# Proteins extracted from larval shells of the Hong Kong oyster Magallana hongkongensis

Shells of Hong Kong oyster larvae were collected to develop a reproducible way of extracting proteins from very small biominerals. Mollusc shells are built from calcium carbonate laid down on an organic matrix of proteins and chitin, which the animal secretes to control crystal growth. Proteins were solubilised in urea, digested with trypsin and identified by tandem mass spectrometry.

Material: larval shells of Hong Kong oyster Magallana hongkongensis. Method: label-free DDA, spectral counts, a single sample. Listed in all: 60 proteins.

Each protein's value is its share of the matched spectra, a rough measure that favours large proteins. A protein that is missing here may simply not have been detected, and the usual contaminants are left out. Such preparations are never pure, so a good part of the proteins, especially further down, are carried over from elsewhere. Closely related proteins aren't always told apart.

rank	gene or accession	description	share (ppm)
1	CGI_10002164	Uncharacterized protein	170000
2	A0A8W8LAI1	Uncharacterized protein	98000
3	A0A8W8KXV6	Uncharacterized protein	56000
4	A0A8W8P7H3	Uncharacterized protein	51000
5	A0A8W8P0S3	Chitin-binding type-4 domain-containing protein	45000
6	A0A8W8J343	Chitin-binding type-2 domain-containing protein	41000
7	A0A8W8N8A7	EF-hand domain-containing protein	39000
8	CGI_10007243	Uncharacterized protein	35000
9	A0A8W8L3U2	Uncharacterized protein	35000
10	CGI_10018666	Cystatin-A2	31000
11	A0A8W8L0A8	Uncharacterized protein	26000
12	A0A8W8N6E5	Cartilage matrix protein	25000
13	CGI_10009870	Zonadhesin	23000
14	CGI_10022617	Uncharacterized protein	22000
15	CGI_10014119	Ferric-chelate reductase 1	16000
16	A0A8W8K5F0	Uncharacterized protein	15000
17	A0A8W8I1L1	BPTI/Kunitz inhibitor domain-containing protein	15000
18	CGI_10002668	Uncharacterized protein	14000
19	A0A8W8KF19	EF-hand domain-containing protein	12000
20	A0A8W8KB27	Uncharacterized protein	11000
21	A0A8W8KFH4	VWFA domain-containing protein	10000
22	CGI_10013533	Uncharacterized protein	10000
23	A0A8W8IAQ7	ShKT domain-containing protein	10000
24	CGI_10021252	VWFC domain-containing protein	9200
25	A0A8W8P110	Uncharacterized protein	9200
26	A0A8W8L896	C1q domain-containing protein	8400
27	A0A8W8KXZ6	EF-hand domain-containing protein	8400
28	A0A8W8NHF0	Uncharacterized protein	7700
29	A0A8W8K553	Uncharacterized protein	7700
30	A0A8W8KSL7	Uncharacterized protein	6900
31	CGI_10001795	Carbonic anhydrase	6900
32	A0A8W8LME0	WAP domain-containing protein	6900
33	CGI_10009871	Uncharacterized protein	6900
34	CGI_10027216	Uncharacterized protein	6100
35	A0A8W8JA00	Nerve growth factor-related domain-containing protein	5400
36	A0A8W8MPE9	Uncharacterized protein	5400
37	CGI_10008850	Reticulocalbin-3	4600
38	A0A8W8I3I8	BPTI/Kunitz inhibitor domain-containing protein	4600
39	CGI_10013302	Uncharacterized protein	4600
40	A0A8W8MRQ9	Thioredoxin domain-containing protein 12	4600
41	CGI_10009021	Uncharacterized protein	3800
42	CGI_10009447	Uncharacterized protein	3800
43	A0A8W8JRG1	Apolipoprotein D	3800
44	CGI_10011711	Uncharacterized protein	3100
45	CGI_10005733	SUEL-type lectin domain-containing protein	3100
46	CGI_10016790	NTR domain-containing protein	3100
47	CGI_10003866	Zinc transporter ZIP12	3100
48	CGI_10013917	Cystatin-A	3100
49	A0A8W8N677	Chitin-binding type-4 domain-containing protein	3100
50	A0A8W8LEN4	Peptidase M12B domain-containing protein	2300
51	A0A8W8MW43	Uncharacterized protein	2300
52	CGI_10003655	Uncharacterized protein	2300
53	CGI_10010526	Temptin	2300
54	CGI_10025919	Salivary glue protein Sgs-4	2300
55	CGI_10016964	Tyrosine-protein phosphatase Lar	2300
56	CGI_10020032	Dystroglycan 1	2300
57	CGI_10008969	L-ascorbate oxidase	2300
58	CRT	Calreticulin	2300
59	A0A8W8P3S0	Uncharacterized protein	2300
60	CGI_10010158	45 kDa calcium-binding protein	2300

Many of the top proteins have no assigned function, which is common for mollusc shell matrix proteins. Those that do carry domains typical of biomineralisation: chitin-binding domains, calcium-binding EF-hands, von Willebrand factor A and C domains, carbonic anhydrase, and Kunitz, WAP and cystatin protease-inhibitor domains. Proteins are labelled with their counterparts in the closely related Pacific oyster. Values are each protein's share of the sample's spectral counts, not absolute amounts.